Os06g0132400 (Os06g0132400 protein), Oryza sativa

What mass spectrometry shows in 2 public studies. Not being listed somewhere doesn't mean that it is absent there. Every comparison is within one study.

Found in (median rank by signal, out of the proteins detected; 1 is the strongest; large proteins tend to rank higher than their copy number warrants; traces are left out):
shoot; rank 1700 of 4300 (1 study)
shoot (Oryza sativa with Rhizoctonia solani); rank 1800 of 4300 (1 study)
seedling; rank 2400 of 4200 (1 study)